== Rbm33 (RNA-binding protein 33), Mus musculus ==

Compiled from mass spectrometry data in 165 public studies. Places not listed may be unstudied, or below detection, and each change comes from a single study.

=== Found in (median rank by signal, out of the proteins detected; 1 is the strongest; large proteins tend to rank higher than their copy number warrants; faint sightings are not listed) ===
- MH22a cells	no. 1400 of 6300 (1 study)
- C2C12 cells	no. 1800 of 7200 (1 study)
- primary neurons	no. 2100 of 9200 (1 study)
- ML-1 cells	no. 2000 of 7000 (1 study)
- B cells	no. 2100 of 6800 (2 studies, 1900 to 2400)
- neural stem cells	no. 2100 of 6200 (2 studies, 670 to 3500)
- spermatocytes	no. 2500 of 7000 (1 study)
- KP-1 cells	no. 1800 of 3600 (1 study)
- B16-F10 cells	no. 2600 of 7400 (1 study)
- naive CD4+ T cells	no. 2100 of 4500 (1 study)
- IMG microglial cells	no. 2700 of 7700 (2 studies, 2300 to 3100)
- hepatoma cells	no. 3100 of 8600 (1 study)
- embryo head	no. 2800 of 7400 (1 study)
- round spermatids	no. 2600 of 6100 (2 studies, 2200 to 3100)
- lymph node T cells	no. 2900 of 7000 (1 study)
- E0771 cells	no. 2700 of 6000 (1 study)
- Th2 cells	no. 3000 of 7200 (2 studies, 2100 to 3900)
- Neuro-2a cells	no. 3000 of 7200 (2 studies, 2900 to 3200)
- marginal zone B cells	no. 2500 of 4900 (1 study)
- splenic marginal zone B cells	no. 2500 of 4900 (1 study)
- peritoneal mast cells	no. 2500 of 4700 (1 study)
- activated CD4+ T cells	no. 2500 of 4400 (1 study)
- blood progenitor cells	no. 3400 of 8300 (1 study)
- activated B cells	no. 3300 of 7800 (2 studies, 3200 to 3400)
- CGR8 cells	no. 2900 of 6000 (1 study)
- spleen B cells	no. 2900 of 5900 (2 studies, 2800 to 3100)
- forebrain excitatory neurons	no. 2600 of 4700 (1 study)
- CD4+ T cells	no. 3200 of 7100 (7 studies, 2800 to 4500)
- neuroblastoma tumor	no. 3500 of 8200 (2 studies, 3400 to 3600)
- pluripotent stem cells	no. 3300 of 7000 (1 study)
- microglia	no. 3300 of 7000 (5 studies, 2900 to 4900)
- embryonic cerebral cortex	no. 3100 of 6200 (2 studies)
- immortalized bone marrow-derived macrophages	no. 3000 of 5700 (2 studies, 2200 to 3700)
- naive CD8+ T cells	no. 2700 of 4700 (2 studies, 2500 to 2900)
- spermatogonia	no. 3100 of 5900 (2 studies, 3000 to 3200)
- mast cells	no. 3300 of 6600 (1 study)
- KPK cells	no. 2500 of 3700 (1 study)
- kidney	no. 4200 of 11000 (1 study)
- retina	no. 3600 of 7300 (3 studies, 1500 to 4100)
- cytotoxic T cells	no. 3400 of 6700 (4 studies, 3000 to 4200)
- CD8+ T cells	no. 3500 of 6800 (9 studies, middle half 3000 to 3900)
- bone marrow pro/pre-B cells	no. 2800 of 4200 (1 study)
- T cells	no. 3700 of 7400 (1 study)
- cortical neurons	no. 3200 of 5500 (4 studies, 2700 to 4100)
- spleen	no. 3900 of 8100 (4 studies, 1900 to 5100)
- blastocyst	no. 3200 of 5200 (2 studies, 2600 to 3700)
- embryonic stem cells	no. 3400 of 5900 (14 studies, middle half 2700 to 3700)
- MutuDC cells	no. 3600 of 6400 (1 study)
- natural killer cells	no. 3000 of 4600 (1 study)
- heart	no. 3100 of 4900 (1 study)
- embryonic fibroblasts	no. 3600 of 6500 (10 studies, middle half 3000 to 4500)
- spinal cord macrophages	no. 4100 of 8400 (1 study)
- BMA3.1A7 cells	no. 3400 of 5500 (1 study)
- podocytes	no. 3900 of 7400 (1 study)
- mini-oocytes	no. 3500 of 6000 (1 study)
- lung adenocarcinoma cells	no. 3400 of 5500 (1 study)
- Ba/F3 cells	no. 3200 of 4900 (1 study)
- spinal cord neural stem cells	no. 3400 of 5400 (1 study)
- glomeruli	no. 4600 of 9700 (1 study)
- forebrain	no. 4100 of 7600 (1 study)
- liver	no. 4000 of 7200 (14 studies, middle half 3400 to 4700)
- hepatocytes	no. 3900 of 6600 (3 studies, 1900 to 4800)
- testis	no. 4500 of 8600 (3 studies, 4200 to 5800)
- posterior presomitic mesoderm	no. 4300 of 7400 (1 study)
- RAW264.7 cells	no. 3900 of 6200 (1 study)
- NIH-3T3 cells	no. 4100 of 6800 (3 studies, 2000 to 4700)
- femur	no. 4000 of 6200 (1 study)
- AML cells	no. 3800 of 5600 (1 study)
- BV-2 cells	no. 4400 of 7100 (2 studies, 3300 to 5400)
- glomerulus	no. 4100 of 6300 (1 study)
- colon epithelial cells	no. 4300 of 6800 (1 study)
- J774A.1 cells	no. 4000 of 5900 (1 study)
- anterior presomitic mesoderm	no. 4500 of 7500 (1 study)
- pelvis	no. 4100 of 6100 (1 study)
- LM3 cells	no. 4000 of 5800 (1 study)
- cerebral cortex	no. 4200 of 6300 (1 study)
- brain	no. 5200 of 9400 (3 studies, 4300 to 5300)
- large intestine	no. 4600 of 7300 (1 study)
- forearm bone	no. 4300 of 6400 (1 study)
- ovary	no. 4900 of 7900 (1 study)
- pancreatic cancer cells	no. 4700 of 7100 (1 study)
- somites	no. 4800 of 7500 (1 study)
- bone marrow-derived macrophages	no. 4700 of 7100 (2 studies, 4400 to 5000)
- thymus	no. 5100 of 7900 (2 studies, 5000 to 5100)
- lung	no. 5900 of 9700 (1 study)

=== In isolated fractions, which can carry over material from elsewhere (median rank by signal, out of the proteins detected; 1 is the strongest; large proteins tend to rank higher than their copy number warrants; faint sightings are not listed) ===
- brain, nucleus	no. 870 of 3100 (1 study)
- embryonic stem cells, nucleus	no. 1400 of 6700 (1 study)
- embryonic stem cells, chromatin	no. 1200 of 5600 (2 studies, 960 to 1500)
- early differentiated embryonic stem cells, chromatin	no. 1200 of 4200 (1 study)
- C2C12 cells, nucleus	no. 1700 of 5800 (1 study)
- C2C12 cells, cytoplasm	no. 1800 of 6900 (1 study)

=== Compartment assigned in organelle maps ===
- nucleus, non-chromatin	E14TG2a cells

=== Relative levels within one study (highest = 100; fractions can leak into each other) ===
- microglia 100, BV-2 cells 22, cultured microglia 8

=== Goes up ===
- wild-type Citrobacter rodentium infection vs uninfected [intestinal epithelial cells isolated from the colon of mice]: 1.3x (n=2)
- ethanol vs untreated, in Bbs4 knockout cells [mouse kidney medullary (KM) cells]: quantified only in Bbs4 KO EtOH (n=3)

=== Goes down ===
- Compound 27 Elovl1 inhibitor (5 days) vs vehicle [cytoplasmic fraction of bone marrow cells from INR leukemic mice co-cultured with bone marrow endothelial cells]: 2x (n=3)
- Compound 27 Elovl1 inhibitor (7 days) vs vehicle [membrane fraction of bone marrow cells from INR leukemic mice co-cultured with bone marrow endothelial cells]: 1.8x (n=3)
- CD3/CD28 activation for 48 h vs non-stimulated, empty vector [primary CD4+ T cells from mice transduced with an empty vector]: 1.5x (n=4)
- wild-type C. rodentium-attached cells (6 dpi) vs uninfected [EpCAM+ colonic epithelial cells sorted from distal colon of C57BL/6 mice]: 1.3x (n=3)
- CRM12 C. rodentium-attached cells (6 dpi) vs uninfected [EpCAM+ colonic epithelial cells sorted from distal colon of C57BL/6 mice]: 1.8x (n=3)
- NMDA-induced chemical LTD vs untreated [primary cortical neurons cultured from E16.5 C57BL/6 mouse embryos]: 1.4x (n=4)
- 4 weeks vs 1 week of age [kidney of C57BL/6J mice]: quantified only in 1 week (n=10)
- Mov10l1 conditional knockout vs littermate control [testes of adult mice]: 2.9x (n=5)

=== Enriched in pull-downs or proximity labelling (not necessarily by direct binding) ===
- HA-IKZF1 wild-type pull-down vs control cells pull-down [anti-HA pull-downs from mouse B3 pre-B cells]: 23x (n=3)
- KLF5 antibody pull-down vs IgG control [anti-KLF5 and control IgG immunoprecipitations from mouse E14 embryonic stem cells]: quantified only in ESC KLF5 (n=3)
- anti-PER2 immunoprecipitation vs IgG control, wild-type extract [immunoprecipitates from liver nuclear extracts of mice]: 4.3x (n=2)
- anti-PER2 immunoprecipitation from wild-type vs Per1/2 knockout extract [immunoprecipitates from liver nuclear extracts of mice]: 4.4x (n=2)
- KLF5 antibody pull-down vs IgG control [anti-KLF5 and control IgG immunoprecipitations from mouse trophoblast stem cells]: 15x (n=3)

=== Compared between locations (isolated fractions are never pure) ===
- lung vs liver, ZT7 [Mus musculus nuclear extract]: 2.6x lower (n=3)

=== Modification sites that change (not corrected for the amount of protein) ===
- S1002 phosphorylation (Q9CXK9): insulin (100 nM, 10 min) vs no insulin, in dexamethasone-treated cells [mouse 3T3-L1 adipocytes differentiated in culture]: 1.9x higher (n=4)
- S1002 phosphorylation (Q9CXK9): JAK2 V617F vs wild-type JAK2, both untreated [mouse Ba/F3 pro-B cells expressing JAK2]: 2.5x lower (n=4)
- S1002 phosphorylation (Q9CXK9): ruxolitinib and EPO vs EPO alone, wild-type JAK2 [mouse Ba/F3 pro-B cells expressing JAK2]: 1.9x lower (n=4)
- S1032 phosphorylation (Q9CXK9): insulin stimulation vs no insulin, both untreated [3T3-L1 adipocytes differentiated in culture from fibroblasts]: 2.7x higher (n=4)
- S1032 phosphorylation (Q9CXK9): insulin (100 nM, 10 min) vs no insulin, in control cells [mouse 3T3-L1 adipocytes differentiated in culture]: 2.8x higher (n=6)
- S1032 phosphorylation (Q9CXK9): insulin (100 nM, 10 min) vs no insulin, in dexamethasone-treated cells [mouse 3T3-L1 adipocytes differentiated in culture]: 2.1x higher (n=4)
- S1032 phosphorylation (Q9CXK9): insulin (100 nM, 10 min) vs no insulin, in TNF-treated cells [mouse 3T3-L1 adipocytes differentiated in culture]: 1.9x higher (n=4)
- S1032 phosphorylation (Q9CXK9): insulin (100 nM, 10 min) vs no insulin, in MPQ-treated cells [mouse 3T3-L1 adipocytes differentiated in culture]: 3.4x higher (n=4); this study has 2 more such comparisons
- S1032 phosphorylation (Q9CXK9): Ybx1 shRNA knockdown vs non-targeting shRNA [mouse Ba/F3 pro-B cells expressing JAK2 V617F]: 2.3x lower (n=4)
- S1032 phosphorylation (Q9CXK9): day 3 vs day 1 after plating, Erk1 R84S [mouse NIH3T3 cell clones stably expressing human Erk1]: 3.8x higher (n=3)
- S1051 phosphorylation (Q9CXK9): JAK2 V617F vs wild-type JAK2, both untreated [mouse Ba/F3 pro-B cells expressing JAK2]: quantified only in V617F untreated (n=4)
- S243 phosphorylation (Q9CXK9): P301S (PS19) tauopathy model vs wild type [brain (anterior left hemisphere) of mice]: 1.8x lower (n=4)
- S243 phosphorylation (Q9CXK9): 450 mOsm/l medium vs 350 mOsm/l control, both at 37 °C [quiescent primary lung fibroblasts from mice, grown to confluence in culture]: 1.4x higher (n=2)
- S357 phosphorylation (Q9CXK9): insulin stimulation vs no insulin, both untreated [3T3-L1 adipocytes differentiated in culture from fibroblasts]: 1.7x higher (n=4)
- S357 phosphorylation (Q9CXK9): chronic insulin vs untreated, both insulin-stimulated [mouse 3T3-L1 adipocytes differentiated in culture]: 1.6x lower (n=4)
- S357 phosphorylation (Q9CXK9): dexamethasone vs untreated, both insulin-stimulated [mouse 3T3-L1 adipocytes differentiated in culture]: 1.7x higher (n=4)
- S41 phosphorylation (Q9CXK9): 450 mOsm/l medium vs 350 mOsm/l control, both at 37 °C [quiescent primary lung fibroblasts from mice, grown to confluence in culture]: 1.4x higher (n=2)
- S41 phosphorylation (Q9CXK9): 32 °C vs 37 °C, both in 350 mOsm/l medium [quiescent primary lung fibroblasts from mice, grown to confluence in culture]: 1.4x lower (n=2)
- S804 phosphorylation (Q9CXK9): high KCl (56 mM, 5 min) vs low KCl (5.6 mM, 5 min) [cultured hippocampal neurons from mouse embryos (DIV21)]: 1.8x higher (n=4)
- S816 phosphorylation (Q9CXK9): JAK2 V617F vs wild-type JAK2, both untreated [mouse Ba/F3 pro-B cells expressing JAK2]: 2.1x lower (n=4)
- S816 phosphorylation (Q9CXK9): EPO vs untreated, wild-type JAK2 [mouse Ba/F3 pro-B cells expressing JAK2]: quantified only in WT untreated (n=4)
- S816 phosphorylation (Q9CXK9): ruxolitinib and EPO vs EPO alone, wild-type JAK2 [mouse Ba/F3 pro-B cells expressing JAK2]: quantified only in WT RUX+EPO (n=4)
- S816 phosphorylation (Q9CXK9): Ybx1 shRNA knockdown vs non-targeting shRNA [mouse Ba/F3 pro-B cells expressing JAK2 V617F]: 1.5x lower (n=4)
- S816 phosphorylation (Q9CXK9): quizartinib (24 h) vs untreated [mouse Ba/F3 cells expressing FLT3-ITD with the insertion in the juxtamembrane domain]: 1.7x higher (n=4)